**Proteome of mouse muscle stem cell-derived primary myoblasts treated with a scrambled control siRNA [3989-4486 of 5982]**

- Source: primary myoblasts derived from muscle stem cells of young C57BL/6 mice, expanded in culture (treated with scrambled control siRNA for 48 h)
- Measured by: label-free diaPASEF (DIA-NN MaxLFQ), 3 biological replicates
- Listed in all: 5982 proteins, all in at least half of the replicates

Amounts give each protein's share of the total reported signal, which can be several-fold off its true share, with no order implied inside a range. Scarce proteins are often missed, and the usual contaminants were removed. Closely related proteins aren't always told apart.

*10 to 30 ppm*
- Aar2
- Abcb1b/Abcb1a
- Abcd1
- Abcd4
- Abt1
- Acot11
- Acsf2
- Acsf3
- Actr6
- Add1
- Ak6
- Akap13
- Akap9
- Aktip
- Alg1
- Ammecr1
- Angptl2
- Ankhd1
- Ankmy2
- Ankrd10
- Appl1
- Arap1
- Arfgef2
- Arfip2
- Arhgap24
- Arhgef17
- Arl8a
- As3mt
- Asl
- Asrgl1
- Atp6ap1
- Atpaf2
- Atrn
- Aven
- Avl9
- Axl
- B3glct
- Bcar3
- Bcl10
- Bcl2l13
- Bcl7c
- Bcl9l
- Becn1
- Bend3
- Brat1
- Bsdc1
- Bud13
- Camsap1
- Card19
- Cask
- Cc2d1a
- Cc2d1b
- Ccdc25
- Ccdc51
- Ccdc97
- Ccnd2
- Ccnd3
- Cd47
- Cda
- Cdc42bpa
- Cdc42bpg
- Cdca8
- Cdh13
- Cebpzos
- Cep41
- Chac2
- Chek1
- Chkb
- Chmp6
- Chmp7
- Chtf18
- Ciao2b
- Cip2a
- Cisd3
- Clip1
- Clip2
- Clp1
- Cog4
- Col15a1
- Col5a1
- Col5a2
- Commd4
- Commd7
- Comtd1
- Ctbs
- Ctdspl2
- Cthrc1
- Ctif
- Ctu1
- Dab2ip
- Dap
- Dbr1
- Dcaf1
- Dcp1a
- Dctd
- Ddr2
- Derl1
- Derpc
- Dgcr8
- Dhx33
- Dhx34
- Dhx8
- Dimt1
- Dip2a
- Dis3l
- Dlg5
- Dlgap5
- Dmap1
- Dnajc1
- Dnajc3
- Dock1
- Dock6
- Dpf2
- Dpp8
- Drosha
- Dtd2
- Dus2
- Dvl2
- Eef1akmt4/Eef1akmt4-Ece2
- Ei24
- Eif2ak2
- Elf2
- Elmo2
- Eloa
- Elp4
- Eps15
- Eral1
- Erc1
- Ercc6l
- Erlin1
- Etnk1
- Exoc2
- Exoc7
- Exoc8
- Ezh2/Ezh1
- Fadd
- Fahd2a
- Fam3c
- Fam89b
- Fastkd2
- Fat1
- Fbxl20
- Fbxo4
- Fbxw11
- Fdx1
- Fer
- Fgf2
- Fhod1
- Fmo1
- Fnbp4
- Fndc3a
- Fstl1
- Fundc2
- Fyttd1
- Gatc
- Gcc2
- Gemin4
- Gemin6
- Gfm2
- Ggh
- Gm27029
- Gm55359
- Gmppa
- Gmpr2
- Gng10
- Gnl3l
- Golga1
- Gopc
- Gpc1
- Gphn
- Gpn1
- Hagh
- Haghl
- Haus1
- Haus3
- Haus4
- Haus8
- Hdhd3
- Heatr5b
- Heatr6
- Hectd4
- Helb
- Hexb
- Hexim1
- Hip1
- Hirip3
- Hmces
- Hmgn2
- Hspbap1
- Ift172
- Ift27
- Igf1r
- Inpp5f
- Ints11
- Ints12
- Ints4
- Ist1
- Itga3
- Itga5
- Itm2b
- Itm2c
- Itsn1
- Itsn2
- Jmjd1c
- Jmjd7
- Junb
- Kat8
- Katnal1
- Katnb1
- Kbtbd2
- Kdm4a
- Kiaa0513
- Kidins220
- Kif15
- Kirrel1
- Klc4
- Klhdc2
- Klhl11
- Krt8
- L2hgdh
- Lactb
- Lcat
- Leng8
- Lias
- Limd1
- Lnpk
- Ltbp1
- Ltn1
- Maip1
- Man1a2
- Man2a2
- Man2b1
- Map3k2
- Map3k7
- Map4k5
- Mapk8
- Mapre2
- Mars2
- Mb21d2
- Mcat
- Mcm3ap
- Med15
- Med25/Ptov1
- Med28
- Med8
- Megf10
- Mepce
- Metap1d
- Mettl16
- Mfn1
- Mgat1
- Micall1
- Miga2
- Mios
- Mmtag2
- Mocs3
- Morc3
- Morf4l2
- Mrgbp
- Mrpl34
- Mthfd2l
- Mtmr12
- Mtrf1l
- Musk
- Mustn1
- Mvd
- Myd88
- Myl9
- Myo10
- Mzt1
- N4bp1
- Naglu
- Nbas
- Nbn
- Ncbp2as2
- Nck2
- Nelfcd
- Nfic
- Nfyb
- Niban1
- Nmes1
- Nop53
- Nop9
- Nptx1
- Nqo2
- Nsmce1
- Nsmce2
- Nt5c3a
- Nt5dc2
- Ntan1
- Nudt16l1
- Nup42
- Nxt1
- Oard1
- Orc2
- Orc3
- Orc5
- Orc6
- Os9
- Osbpl2
- Osbpl3
- Otud7b
- P3h3
- Pacs2
- Pak4
- Pam
- Pank4
- Parp2
- Pbk
- Pcbd1
- Pdia5
- Pecr
- Pgghg
- Phactr4
- Phf14
- Phlda1
- Pi4kb
- Pigq
- Pigt
- Pitx3/Pitx2
- Pla2g15
- Plcd1
- Plekha5
- Plekhf1
- Plxdc2
- Pnma8b
- Pnpla6
- Pold3
- Polk
- Polr1e
- Polr1g
- Polr2j
- Polr3a
- Polr3b
- Polr3h
- Pomt1
- Ppil2
- Ppp1r11
- Ppp1r13l
- Ppp2r5a
- Ppp2r5e
- Ppp3r1
- Prcp
- Prkca
- Prkdc
- Prpf18
- Ptdss1
- Ptgs2
- Ptpn14
- Ptpn21
- Ptpra
- Pwwp3b
- Q8C5K5, Uncharacterized protein CXorf38 homolog
- Qser1
- Qsox2
- R3hdm2
- Rabep1
- Rabgap1l
- Racgap1
- Rad54l2
- Raf1
- Ramac
- Ranbp10
- Rap2c
- Rapgef1
- Raph1
- Rbm15b
- Rcbtb2
- Retreg3
- Rfc1
- Rida
- Rimoc1
- Riok1
- Riox1
- Ripor1
- Rnf14
- Rnf20
- Rpia
- Rpp25l
- Rprd1a
- Rps6ka5
- Rreb1
- Rufy1
- Ryr1
- Sap30
- Scly
- Sel1l
- Sepsecs
- Serhl
- Sfswap
- Sgf29
- Shroom2
- Sirt5
- Sirt6
- Slc25a13
- Slc25a17
- Slc25a22
- Slc25a51
- Slc4a1ap
- Slfn9
- Smad4
- Smarcal1
- Smndc1
- Snf8
- Snip1
- Spats2
- Spg7
- Srsf4
- Stau2
- Stbd1
- Stk39
- Sufu
- Sumf1
- Supt3
- Surf2
- Syne1
- Synrg
- Sytl2
- Szrd1
- Taf6l
- Tanc1
- Tarbp1
- Tars3
- Tbc1d10b
- Tbcel
- Tbl1xr1
- Terf2
- Timm17b
- Tma16
- Tmed3
- Tmem160
- Tmem205
- Tmem223
- Tmem63b
- Tnc
- Tnfaip3
- Tnrc6b
- Topbp1
- Tor1b
- Tpcn1
- Tpd52
- Tpd52l1
- Tprg1l
- Tpx2
- Traf2
- Trappc1
- Trappc4
- Trappc9
- Trim24
- Trim27
- Trim3
- Trim47
- Trio
- Tsc22d1
- Tsen15
- Tspo
- Tst
- Ttc19
- Ttc39b
- Ttc5
- Tubb1
- Tubgcp3
- Tut4
- Tut7
- Txn2
- Txnrd3
- Uba52
- Ube2s
- Uck2
- Unc45b
- Urgcp
- Usp3
- Usp34
- Uxs1
- Vac14
- Virma
- Vps26c
- Vps4a
- Vps52
- Vps53
- Wapl
- Wbp4
- Wdr44
- Wdr73
- Xpo6
- Yif1a
- Ypel5
- Zc3h7b
- Zcchc10
- Zfand1
- Zmynd8
- Znf148
- Znf428
- Znf462
- Znf512
- Znf516
- Znf592
- Znf706